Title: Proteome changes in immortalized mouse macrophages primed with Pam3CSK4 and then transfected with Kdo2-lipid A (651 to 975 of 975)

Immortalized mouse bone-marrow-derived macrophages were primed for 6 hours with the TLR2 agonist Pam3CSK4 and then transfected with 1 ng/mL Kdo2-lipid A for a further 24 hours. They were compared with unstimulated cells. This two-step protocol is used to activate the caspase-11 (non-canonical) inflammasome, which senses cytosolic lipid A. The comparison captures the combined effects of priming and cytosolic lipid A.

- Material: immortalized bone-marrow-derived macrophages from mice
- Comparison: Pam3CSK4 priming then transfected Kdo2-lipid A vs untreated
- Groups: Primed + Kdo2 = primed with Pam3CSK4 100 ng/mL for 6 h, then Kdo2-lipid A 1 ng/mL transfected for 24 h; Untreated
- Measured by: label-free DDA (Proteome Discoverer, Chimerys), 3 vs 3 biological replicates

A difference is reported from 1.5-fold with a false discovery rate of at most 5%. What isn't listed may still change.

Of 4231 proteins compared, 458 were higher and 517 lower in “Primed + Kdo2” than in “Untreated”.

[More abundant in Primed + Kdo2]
Interferon-induced transmembrane protein 3 (Ifitm3): 1.9×, 3/3 agree; Interferon-induced very large GTPase 1 (Gvin1): 1.8×, 3/3 agree; Interferon-induced, double-stranded RNA-activated protein kinase (Eif2ak2): 1.8×, 3/3 agree; Unconventional myosin-XVIIIa (Myo18a): 1.8×, 3/3 agree; Protein kinase C delta type (Prkcd): 1.8×, 3/3 agree; Oxysterol-binding protein-related protein 11 (Osbpl11): 1.8×, 3/3 agree; Small ribosomal subunit protein uS7 (Rps5): 1.8×, 3/3 agree; Tight junction protein 2 (Tjp2): 1.8×, 3/3 agree; Guanine nucleotide-binding protein-like 1 (Gnl1): 1.8×, 3/3 agree; Small COPII coat GTPase SAR1B (Sar1b): 1.8×, 3/3 agree; AP-2 complex subunit mu (Ap2m1): 1.8×, 3/3 agree; Sorting nexin-18 (Snx18): 1.8×, 3/3 agree; G protein-coupled receptor kinase 6 (Grk6): 1.8×, 3/3 agree; Proteasome activator complex subunit 2 (Psme2): 1.8×, 3/3 agree; Serine/threonine-protein kinase SMG1 (Smg1): 1.8×, 3/3 agree; Serine/threonine-protein kinase TBK1 (Tbk1): 1.8×, 3/3 agree; Exosome complex component 10 (Exosc10): 1.8×, 3/3 agree; WD repeat and FYVE domain-containing protein 3 (Wdfy3): 1.8×, 3/3 agree; HEAT repeat-containing protein 6 (Heatr6): 1.8×, 3/3 agree; Ubiquitin carboxyl-terminal hydrolase 25 (Usp25): 1.8×, 3/3 agree; ERI1 exoribonuclease 3 (Eri3): 1.8×, 3/3 agree; 60S ribosomal export protein NMD3 (Nmd3): 1.8×, 3/3 agree; Multifunctional procollagen lysine hydroxylase and glycosyltransferase LH3 (Plod3): 1.8×, 3/3 agree; Diacylglycerol kinase eta (Dgkh): 1.8×, 3/3 agree; V-type proton ATPase subunit D (Atp6v1d): 1.8×, 3/3 agree; Large ribosomal subunit protein eL14 (Rpl14): 1.8×, 3/3 agree; FYN-binding protein 1 (Fyb1): 1.8×, 3/3 agree; Ubiquitin-like FUBI-ribosomal protein eS30 fusion protein (Fau): 1.8×, 3/3 agree.
IST1 homolog (Ist1): 1.8×, 3/3 agree; Eukaryotic translation initiation factor 4 gamma 2 (Eif4g2): 1.8×, 3/3 agree; DCN1-like protein 5 (Dcun1d5): 1.8×, 3/3 agree; Switch-associated protein 70 (Swap70): 1.8×, 3/3 agree; Cytoplasmic FMR1-interacting protein 1 (Cyfip1): 1.7×, 3/3 agree; Protein mono-ADP-ribosyltransferase PARP3 (Parp3): 1.7×, 3/3 agree; N-acetylglucosamine-6-sulfatase (Gns): 1.7×, 3/3 agree; Endothelial differentiation-related factor 1 (Edf1): 1.7×, 3/3 agree; Coatomer subunit delta (Arcn1): 1.7×, 3/3 agree; GA-binding protein subunit beta-2 (Gabpb2): 1.7×, 3/3 agree; Phosphoglycerate kinase 2 (Pgk2): 1.7×, 3/3 agree; Methylenetetrahydrofolate reductase (NADPH) (Mthfr): 1.7×, 3/3 agree; Long-chain-fatty-acid--CoA ligase 4 (Acsl4): 1.7×, 3/3 agree; Neutrophil cytosol factor 4 (Ncf4): 1.7×, 3/3 agree; E3 ubiquitin-protein ligase RNF126 (Rnf126): 1.7×, 3/3 agree; Proteasome subunit beta type-10 (Psmb10): 1.7×, 3/3 agree; Eukaryotic translation initiation factor 1A, X-chromosomal (Eif1ax): 1.7×, 3/3 agree; Phosphoserine phosphatase (Psph): 1.7×, 3/3 agree; Caprin-1 (Caprin1): 1.7×, 3/3 agree; F-BAR domain only protein 2 (Fcho2): 1.7×, 3/3 agree; Gamma-soluble NSF attachment protein (Napg): 1.7×, 3/3 agree; Actin-related protein 2/3 complex subunit 3 (Arpc3): 1.7×, 3/3 agree; Fructose-2,6-bisphosphatase TIGAR (Tigar): 1.7×, 3/3 agree; ATP-dependent DNA/RNA helicase DHX36 (Dhx36): 1.7×, 3/3 agree; E3 ubiquitin-protein ligase BRE1A (Rnf20): 1.7×, 3/3 agree; Neutrophil cytosol factor 1 (Ncf1): 1.7×, 3/3 agree; Probable cysteine--tRNA ligase, mitochondrial (Cars2): 1.7×, 3/3 agree; SH3 domain-containing kinase-binding protein 1 (Sh3kbp1): 1.7×, 3/3 agree.
Caspase-1 (Casp1): 1.7×, 3/3 agree; Sorting nexin-7 (Snx7): 1.7×, 3/3 agree; Large ribosomal subunit protein uL2 (Rpl8): 1.7×, 3/3 agree; Arf-GAP domain and FG repeat-containing protein 1 (Agfg1): 1.7×, 3/3 agree; Deoxycytidine kinase (Dck): 1.7×, 3/3 agree; Purine nucleoside phosphorylase (Pnp): 1.7×, 3/3 agree; Nischarin (Nisch): 1.7×, 3/3 agree; Tyrosine-protein phosphatase non-receptor type 12 (Ptpn12): 1.7×, 3/3 agree; Pre-mRNA 3'-end-processing factor FIP1 (Fip1l1): 1.7×, 3/3 agree; Asparagine synthetase [glutamine-hydrolyzing] (Asns): 1.7×, 3/3 agree; Testin (Tes): 1.6×, 3/3 agree; Kinesin light chain 2 (Klc2): 1.6×, 3/3 agree; GTPase-activating protein and VPS9 domain-containing protein 1 (Gapvd1): 1.6×, 3/3 agree; Glucose-6-phosphate 1-dehydrogenase X (G6pdx): 1.6×, 3/3 agree; Small ribosomal subunit protein uS13 (Rps18): 1.6×, 3/3 agree; Eukaryotic translation initiation factor 4E transporter (Eif4enif1): 1.6×, 3/3 agree; RNA-binding protein 47 (Rbm47): 1.6×, 3/3 agree; Tripeptidyl-peptidase 1 (Tpp1): 1.6×, 3/3 agree; Bystin (Bysl): 1.6×, 3/3 agree; E3 ubiquitin/ISG15 ligase TRIM25 (Trim25): 1.6×, 3/3 agree; TNFAIP3-interacting protein 1 (Tnip1): 1.6×, 3/3 agree; ATPase family AAA domain-containing protein 3A (Atad3a): 1.6×, 3/3 agree; Protein flightless-1 homolog (Flii): 1.6×, 3/3 agree; EEF1A lysine methyltransferase 1 (Eef1akmt1): 1.6×, 3/3 agree; Renin receptor (Atp6ap2): 1.6×, 3/3 agree; DENN domain-containing protein 4B (Dennd4b): 1.6×, 3/3 agree; B-cell lymphoma/leukemia 10 (Bcl10): 1.6×, 3/3 agree; Destrin (Dstn): 1.6×, 3/3 agree.
Alanine--tRNA ligase, cytoplasmic (Aars1): 1.6×, 3/3 agree; Proteasome subunit beta type-3 (Psmb3): 1.6×, 3/3 agree; Large ribosomal subunit protein uL14 (Rpl23): 1.6×, 3/3 agree; General transcription factor IIH subunit 1 (Gtf2h1): 1.6×, 3/3 agree; Nucleolar protein 56 (Nop56): 1.6×, 3/3 agree; Aldo-keto reductase family 1 member A1 (Akr1a1): 1.6×, 3/3 agree; Thioredoxin domain-containing protein 17 (Txndc17): 1.6×, 3/3 agree; General transcription factor 3C polypeptide 2 (Gtf3c2): 1.6×, 3/3 agree; Endophilin-A2 (Sh3gl1): 1.6×, 3/3 agree; Nuclear transport factor 2 (Nutf2): 1.6×, 3/3 agree; Leucine--tRNA ligase, cytoplasmic (Lars1): 1.6×, 3/3 agree; Cytochrome c oxidase copper chaperone (Cox17): 1.6×, 3/3 agree; Tumor protein D52 (Tpd52): 1.6×, 3/3 agree; Prostaglandin reductase 1 (Ptgr1): 1.6×, 3/3 agree; MAP kinase-activated protein kinase 2 (Mapkapk2): 1.6×, 3/3 agree; Inosine triphosphate pyrophosphatase (Itpa): 1.6×, 3/3 agree; Adenosine 5'-monophosphoramidase HINT1 (Hint1): 1.6×, 3/3 agree; Small ribosomal subunit protein uS8 (Rps15a): 1.6×, 3/3 agree; Chloride intracellular channel protein 4 (Clic4): 1.6×, 3/3 agree; UDP-glucose 6-dehydrogenase (Ugdh): 1.6×, 3/3 agree; Fatty acid-binding protein 5 (Fabp5): 1.6×, 3/3 agree; Syntaxin-binding protein 1 (Stxbp1): 1.6×, 3/3 agree; Cytokine receptor-like factor 3 (Crlf3): 1.6×, 3/3 agree; Charged multivesicular body protein 4b (Chmp4b): 1.6×, 3/3 agree; Endophilin-B1 (Sh3glb1): 1.5×, 3/3 agree; Gasdermin-D (Gsdmd): 1.5×, 3/3 agree; Non-POU domain-containing octamer-binding protein (Nono): 1.5×, 3/3 agree; Dipeptidyl peptidase 1 (Ctsc): 1.5×, 3/3 agree.
Cullin-5 (Cul5): 1.5×, 3/3 agree; E3 ubiquitin-protein ligase TRIP12 (Trip12): 1.5×, 3/3 agree; Large ribosomal subunit protein uL16 (Rpl10): 1.5×, 3/3 agree; Nuclear receptor corepressor 1 (Ncor1): 1.5×, 3/3 agree; Ubiquitin thioesterase otulin (Otulin): 1.5×, 3/3 agree; Growth arrest-specific protein 7 (Gas7): 1.5×, 3/3 agree; NEDD8-activating enzyme E1 regulatory subunit (Nae1): 1.5×, 3/3 agree; Vimentin (Vim): 1.5×, 3/3 agree; 26S proteasome non-ATPase regulatory subunit 8 (Psmd8): 1.5×, 3/3 agree; Caspase-8 (Casp8): 1.5×, 3/3 agree; Lysosome-associated membrane glycoprotein 2 (Lamp2): 1.5×, 3/3 agree; Ras GTPase-activating protein 4 (Rasa4): 1.5×, 3/3 agree; N-myc-interactor (Nmi): 1.5×, 3/3 agree; Actin-related protein 2/3 complex subunit 5 (Arpc5): 1.5×, 3/3 agree; 28S rRNA (cytosine-C(5))-methyltransferase (Nop2): 1.5×, 3/3 agree; Hepatoma-derived growth factor-related protein 2 (Hdgfl2): 1.5×, 3/3 agree; Rho GTPase-activating protein 30 (Arhgap30): 1.5×, 3/3 agree; Actin-related protein 2/3 complex subunit 4 (Arpc4): 1.5×, 3/3 agree; Proteasome assembly chaperone 1 (Psmg1): 1.5×, 3/3 agree; Apoptosis regulator BAX (Bax): 1.5×, 3/3 agree; La-related protein 1 (Larp1): 1.5×, 3/3 agree; Glutathione S-transferase Mu 1 (Gstm1): 1.5×, 3/3 agree; UTP--glucose-1-phosphate uridylyltransferase (Ugp2): 1.5×, 3/3 agree; Tropomyosin alpha-4 chain (Tpm4): 1.5×, 3/3 agree; Lipoprotein lipase (Lpl): 1.5×, 3/3 agree; V-type proton ATPase subunit B, brain isoform (Atp6v1b2): 1.5×, 3/3 agree; Tyrosine-protein phosphatase non-receptor type 6 (Ptpn6): 1.5×, 3/3 agree; Amyloid beta A4 precursor protein-binding family B member 1-interacting protein (Apbb1ip): 1.5×, 3/3 agree.
FMR1-interacting protein NUFIP2 (Nufip2): 1.5×, 3/3 agree; E3 ubiquitin-protein ligase DTX3L (Dtx3l): 1.5×, 3/3 agree; Small ribosomal subunit protein uS11 (Rps14): 1.5×, 3/3 agree; Moesin (Msn): 1.5×, 3/3 agree.

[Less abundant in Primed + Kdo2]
Cytochrome c1, heme protein, mitochondrial (Cyc1): 1.9×, 3/3 agree; Negative elongation factor B (Nelfb): 1.9×, 3/3 agree; Presequence protease, mitochondrial (Pitrm1): 1.9×, 3/3 agree; Succinate--CoA ligase [ADP-forming] subunit beta, mitochondrial (Sucla2): 1.9×, 3/3 agree; Acetyl-CoA acetyltransferase, mitochondrial (Acat1): 1.9×, 3/3 agree; Cytoplasmic FMR1-interacting protein 2 (Cyfip2): 1.9×, 3/3 agree; Protein arginine methyltransferase NDUFAF7, mitochondrial (Ndufaf7): 1.9×, 3/3 agree; Beta-enolase (Eno3): 1.9×, 3/3 agree; Pyruvate dehydrogenase E1 component subunit alpha, somatic form, mitochondrial (Pdha1): 1.9×, 3/3 agree; Tyrosine-protein phosphatase non-receptor type 2 (Ptpn2): 1.9×, 3/3 agree; Isocitrate dehydrogenase [NADP], mitochondrial (Idh2): 1.9×, 3/3 agree; X-ray repair cross-complementing protein 5 (Xrcc5): 1.9×, 3/3 agree; Cleavage and polyadenylation specificity factor subunit 5 (Nudt21): 1.9×, 3/3 agree; Transmembrane 9 superfamily member 2 (Tm9sf2): 1.9×, 3/3 agree; Peptidyl-prolyl cis-trans isomerase H (Ppih): 1.9×, 3/3 agree; Small ribosomal subunit protein bS6m (Mrps6): 1.9×, 3/3 agree; Cytochrome b-245 light chain (Cyba): 1.9×, 3/3 agree; Nucleolar pre-ribosomal-associated protein 1 (Urb1): 1.9×, 3/3 agree; REST corepressor 1 (Rcor1): 1.9×, 3/3 agree.
Tetratricopeptide repeat protein 33 (Ttc33): 1.9×, 3/3 agree; Catechol O-methyltransferase (Comt): 1.9×, 3/3 agree; DNA primase small subunit (Prim1): 1.9×, 3/3 agree; Quinone oxidoreductase (Cryz): 1.9×, 3/3 agree; Leucine-rich repeat and calponin homology domain-containing protein 4 (Lrch4): 1.9×, 3/3 agree; Oxidation resistance protein 1 (Oxr1): 1.9×, 3/3 agree; Nucleoporin Nup43 (Nup43): 1.9×, 3/3 agree; Legumain (Lgmn): 1.9×, 3/3 agree; Lysosomal alpha-mannosidase (Man2b1): 1.9×, 3/3 agree; 3'-5' exoribonuclease 1 (Eri1): 1.9×, 3/3 agree; Coiled-coil domain-containing protein 6 (Ccdc6): 1.8×, 3/3 agree; Protein tyrosine phosphatase type IVA 2 (Ptp4a2): 1.8×, 3/3 agree; Very long-chain specific acyl-CoA dehydrogenase, mitochondrial (Acadvl): 1.8×, 3/3 agree; Spectrin alpha chain, non-erythrocytic 1 (Sptan1): 1.8×, 3/3 agree; 17S U2 SnRNP complex component HTATSF1 (Htatsf1): 1.8×, 3/3 agree; Histone H3.3C (H3-5): 1.8×, 3/3 agree; STAM-binding protein (Stambp): 1.8×, 3/3 agree; Cytochrome c oxidase subunit 4 isoform 1, mitochondrial (Cox4i1): 1.8×, 3/3 agree; ADP-ribosylation factor-like protein 8B (Arl8b): 1.8×, 3/3 agree.
MORF4 family-associated protein 1 (Mrfap1): 1.8×, 3/3 agree; Succinate dehydrogenase [ubiquinone] flavoprotein subunit, mitochondrial (Sdha): 1.8×, 3/3 agree; Huntingtin-interacting protein 1 (Hip1): 1.8×, 3/3 agree; D-aminoacyl-tRNA deacylase 1 (Dtd1): 1.8×, 3/3 agree; Nucleoporin SEH1 (Seh1l): 1.8×, 3/3 agree; N-acetylgalactosamine kinase (Galk2): 1.8×, 3/3 agree; NADH dehydrogenase [ubiquinone] iron-sulfur protein 3, mitochondrial (Ndufs3): 1.8×, 3/3 agree; Prolow-density lipoprotein receptor-related protein 1 (Lrp1): 1.8×, 3/3 agree; Small ribosomal subunit protein mS22 (Mrps22): 1.8×, 3/3 agree; Aldo-keto reductase family 1 member B7 (Akr1b7): 1.8×, 2/2 agree; Trans-1,2-dihydrobenzene-1,2-diol dehydrogenase (Dhdh): 1.8×, 3/3 agree; Medium-chain specific acyl-CoA dehydrogenase, mitochondrial (Acadm): 1.8×, 3/3 agree; Cyclin-dependent kinase 1 (Cdk1): 1.8×, 3/3 agree; Cytochrome b-c1 complex subunit 6, mitochondrial (Uqcrh): 1.8×, 3/3 agree; Short-chain specific acyl-CoA dehydrogenase, mitochondrial (Acads): 1.8×, 3/3 agree; Biogenesis of lysosome-related organelles complex 1 subunit 5 (Bloc1s5): 1.8×, 3/3 agree; Complex I assembly factor ACAD9, mitochondrial (Acad9): 1.8×, 3/3 agree; Solute carrier family 2, facilitated glucose transporter member 1 (Slc2a1): 1.8×, 3/3 agree; Cytochrome b-c1 complex subunit 1, mitochondrial (Uqcrc1): 1.8×, 3/3 agree.
Uroporphyrinogen decarboxylase (Urod): 1.8×, 3/3 agree; Glucose-induced degradation protein 8 homolog (Gid8): 1.8×, 3/3 agree; Sorting nexin-9 (Snx9): 1.8×, 3/3 agree; Large ribosomal subunit protein mL39 (Mrpl39): 1.8×, 3/3 agree; Lipoamide acyltransferase component of branched-chain alpha-keto acid dehydrogenase complex, mitochondrial (Dbt): 1.8×, 3/3 agree; Sodium- and chloride-dependent taurine transporter (Slc6a6): 1.8×, 3/3 agree; NADH dehydrogenase [ubiquinone] 1 alpha subcomplex subunit 8 (Ndufa8): 1.8×, 3/3 agree; Conserved oligomeric Golgi complex subunit 5 (Cog5): 1.8×, 3/3 agree; Lysine-specific demethylase 9 (Rsbn1): 1.8×, 3/3 agree; LYR motif-containing protein 9 (Lyrm9): 1.8×, 3/3 agree; Solute carrier family 12 member 7 (Slc12a7): 1.8×, 3/3 agree; Abscission/NoCut checkpoint regulator (Zfyve19): 1.7×, 3/3 agree; 3-hydroxyisobutyrate dehydrogenase, mitochondrial (Hibadh): 1.7×, 3/3 agree; Negative elongation factor D (Nelfcd): 1.7×, 3/3 agree; Serine/threonine-protein kinase Nek9 (Nek9): 1.7×, 3/3 agree; Cyclin-dependent kinase 4 (Cdk4): 1.7×, 3/3 agree; Intron Large complex component GCFC2 (Gcfc2): 1.7×, 3/3 agree; Lymphokine-activated killer T-cell-originated protein kinase (Pbk): 1.7×, 3/3 agree; Transcription factor A, mitochondrial (Tfam): 1.7×, 3/3 agree.
Transcriptional activator protein Pur-alpha (Pura): 1.7×, 3/3 agree; Hydroxyacyl-coenzyme A dehydrogenase, mitochondrial (Hadh): 1.7×, 3/3 agree; Lon protease homolog, mitochondrial (Lonp1): 1.7×, 3/3 agree; Ribose-phosphate pyrophosphokinase 2 (Prps2): 1.7×, 3/3 agree; Alpha-ketoglutarate-dependent dioxygenase FTO (Fto): 1.7×, 3/3 agree; RNA polymerase II-associated protein 3 (Rpap3): 1.7×, 3/3 agree; THO complex subunit 1 (Thoc1): 1.7×, 3/3 agree; Delta(14)-sterol reductase LBR (Lbr): 1.7×, 3/3 agree; Fumarate hydratase, mitochondrial (Fh): 1.7×, 3/3 agree; Glycerol-3-phosphate dehydrogenase 1-like protein (Gpd1l): 1.7×, 3/3 agree; Poly(A)-specific ribonuclease PARN (Parn): 1.7×, 3/3 agree; Threonine--tRNA ligase, mitochondrial (Tars2): 1.7×, 3/3 agree; Nuclear pore complex protein Nup160 (Nup160): 1.7×, 3/3 agree; Mitogen-activated protein kinase 9 (Mapk9): 1.7×, 3/3 agree; DNA polymerase delta subunit 2 (Pold2): 1.7×, 3/3 agree; CDK5 regulatory subunit-associated protein 3 (Cdk5rap3): 1.7×, 3/3 agree; ATP-dependent clpX-like chaperone, mitochondrial (Clpx): 1.7×, 3/3 agree; Band 4.1-like protein 2 (Epb41l2): 1.7×, 3/3 agree; Mitochondrial intermembrane space import and assembly protein 40 (Chchd4): 1.7×, 3/3 agree.
Gem-associated protein 6 (Gemin6): 1.7×, 3/3 agree; Small ribosomal subunit protein mS29 (Dap3): 1.7×, 3/3 agree; Delta-1-pyrroline-5-carboxylate synthase (Aldh18a1): 1.7×, 3/3 agree; Transcriptional repressor p66-beta (Gatad2b): 1.7×, 3/3 agree; FAST kinase domain-containing protein 4 (Tbrg4): 1.7×, 3/3 agree; Mitochondrial-processing peptidase subunit alpha (Pmpca): 1.7×, 3/3 agree; Heterogeneous nuclear ribonucleoprotein A0 (Hnrnpa0): 1.7×, 3/3 agree; H/ACA ribonucleoprotein complex subunit 3 (Nop10): 1.7×, 3/3 agree; Coiled-coil domain-containing protein 9 (Ccdc9): 1.7×, 3/3 agree; Acyl-coenzyme A thioesterase 9, mitochondrial (Acot9): 1.7×, 3/3 agree; Disks large-associated protein 4 (Dlgap4): 1.7×, 3/3 agree; Vacuolar protein sorting-associated protein 52 homolog (Vps52): 1.7×, 3/3 agree; Double-strand break repair protein MRE11 (Mre11): 1.7×, 3/3 agree; Cytochrome c oxidase subunit 5A, mitochondrial (Cox5a): 1.6×, 3/3 agree; Hydroxymethylglutaryl-CoA lyase, mitochondrial (Hmgcl): 1.6×, 3/3 agree; Phosphatidylinositol 3-kinase catalytic subunit type 3 (Pik3c3): 1.6×, 3/3 agree; Guanine nucleotide-binding protein G(q) subunit alpha (Gnaq): 1.6×, 3/3 agree; Regulator of G-protein signaling 10 (Rgs10): 1.6×, 3/3 agree; Serine/arginine-rich splicing factor 9 (Srsf9): 1.6×, 3/3 agree.
Ribonuclease H2 subunit A (Rnaseh2a): 1.6×, 3/3 agree; Deoxyribose-phosphate aldolase (Dera): 1.6×, 3/3 agree; Glucosamine-6-phosphate deaminase 1 (Gnpda1): 1.6×, 3/3 agree; Mitochondrial import inner membrane translocase subunit TIM44 (Timm44): 1.6×, 3/3 agree; Deaminated glutathione amidase (Nit1): 1.6×, 3/3 agree; NADH dehydrogenase [ubiquinone] 1 alpha subcomplex subunit 6 (Ndufa6): 1.6×, 3/3 agree; Pachytene checkpoint protein 2 homolog (Trip13): 1.6×, 3/3 agree; Histone H4 (H4c1): 1.6×, 3/3 agree; Acireductone dioxygenase (Adi1): 1.6×, 3/3 agree; Arylsulfatase B (Arsb): 1.6×, 3/3 agree; Cleavage stimulation factor subunit 3 (Cstf3): 1.6×, 3/3 agree; Succinate--CoA ligase [ADP/GDP-forming] subunit alpha, mitochondrial (Suclg1): 1.6×, 3/3 agree; Large neutral amino acids transporter small subunit 1 (Slc7a5): 1.6×, 3/3 agree; 5-hydroxymethyl-dUMP N-hydrolase (Dnph1): 1.6×, 3/3 agree; Cytospin-A (Specc1l): 1.6×, 3/3 agree; 14 kDa phosphohistidine phosphatase (Phpt1): 1.6×, 3/3 agree; Integrin beta-2 (Itgb2): 1.6×, 3/3 agree; Annexin A11 (Anxa11): 1.6×, 3/3 agree; Guanine nucleotide-binding protein subunit alpha-13 (Gna13): 1.6×, 3/3 agree.
Replication protein A 32 kDa subunit (Rpa2): 1.6×, 3/3 agree; Calcium/calmodulin-dependent protein kinase type 1 (Camk1): 1.6×, 3/3 agree; Phosphatidylinositol 5-phosphate 4-kinase type-2 alpha (Pip4k2a): 1.6×, 3/3 agree; U3 small nucleolar RNA-associated protein 6 homolog (Utp6): 1.6×, 3/3 agree; Electron transfer flavoprotein subunit beta (Etfb): 1.6×, 3/3 agree; Inverted formin-2 (Inf2): 1.6×, 3/3 agree; DNA fragmentation factor subunit alpha (Dffa): 1.6×, 3/3 agree; Ribosomal protein S6 kinase alpha-1 (Rps6ka1): 1.6×, 3/3 agree; ATP synthase F(1) complex subunit gamma, mitochondrial (Atp5f1c): 1.6×, 3/3 agree; Exosome complex component MTR3 (Exosc6): 1.6×, 3/3 agree; Pyrroline-5-carboxylate reductase 2 (Pycr2): 1.6×, 3/3 agree; COP9 signalosome complex subunit 1 (Gps1): 1.6×, 3/3 agree; tRNA (32-2'-O)-methyltransferase regulator THADA (Thada): 1.6×, 3/3 agree; Centromere/kinetochore protein zw10 homolog (Zw10): 1.6×, 3/3 agree; Leucine-rich PPR motif-containing protein, mitochondrial (Lrpprc): 1.6×, 3/3 agree; Uncharacterized protein C11orf98 homolog (Q9D937): 1.6×, 3/3 agree; ATP synthase F(1) complex subunit delta, mitochondrial (Atp5f1d): 1.6×, 3/3 agree; Replication protein A 70 kDa DNA-binding subunit (Rpa1): 1.6×, 3/3 agree; Transmembrane 9 superfamily member 3 (Tm9sf3): 1.6×, 3/3 agree.
2-oxoglutarate dehydrogenase complex component E1 (Ogdh): 1.6×, 3/3 agree; Biorientation of chromosomes in cell division protein 1-like 1 (Bod1l): 1.6×, 3/3 agree; Phosphatidylinositol 3-kinase regulatory subunit alpha (Pik3r1): 1.6×, 3/3 agree; Sodium/potassium-transporting ATPase subunit alpha-1 (Atp1a1): 1.6×, 3/3 agree; C5a anaphylatoxin chemotactic receptor 1 (C5ar1): 1.5×, 3/3 agree; Electron transfer flavoprotein subunit alpha, mitochondrial (Etfa): 1.5×, 3/3 agree; Pre-mRNA-splicing factor RBM22 (Rbm22): 1.5×, 3/3 agree; High mobility group nucleosome-binding domain-containing protein 5 (Hmgn5): 1.5×, 3/3 agree; Chromobox protein homolog 5 (Cbx5): 1.5×, 3/3 agree; Nonsense-mediated mRNA decay factor SMG8 (Smg8): 1.5×, 3/3 agree; D-glutamate cyclase, mitochondrial (Dglucy): 1.5×, 3/3 agree; Procollagen-lysine,2-oxoglutarate 5-dioxygenase 1 (Plod1): 1.5×, 3/3 agree; Long-chain specific acyl-CoA dehydrogenase, mitochondrial (Acadl): 1.5×, 3/3 agree; Neurolysin, mitochondrial (Nln): 1.5×, 3/3 agree; AT-rich interactive domain-containing protein 1A (Arid1a): 1.5×, 3/3 agree; DNA repair protein RAD50 (Rad50): 1.5×, 3/3 agree; Histone-binding protein RBBP4 (Rbbp4): 1.5×, 3/3 agree; Pleiotropic regulator 1 (Plrg1): 1.5×, 3/3 agree; Pseudouridylate synthase 7 homolog (Pus7): 1.5×, 3/3 agree.
Plexin-B2 (Plxnb2): 1.5×, 3/3 agree; Protein OS-9 (Os9): 1.5×, 3/3 agree; Procollagen galactosyltransferase 1 (Colgalt1): 1.5×, 3/3 agree; Mitochondrial-processing peptidase subunit beta (Pmpcb): 1.5×, 3/3 agree; Cleavage stimulation factor subunit 1 (Cstf1): 1.5×, 3/3 agree; Heat shock protein 75 kDa, mitochondrial (Trap1): 1.5×, 3/3 agree; Methylosome protein WDR77 (Wdr77): 1.5×, 3/3 agree; Protein BUD31 homolog (Bud31): 1.5×, 3/3 agree; Transcription initiation factor IIB (Gtf2b): 1.5×, 3/3 agree; Monofunctional C1-tetrahydrofolate synthase, mitochondrial (Mthfd1l): 1.5×, 3/3 agree.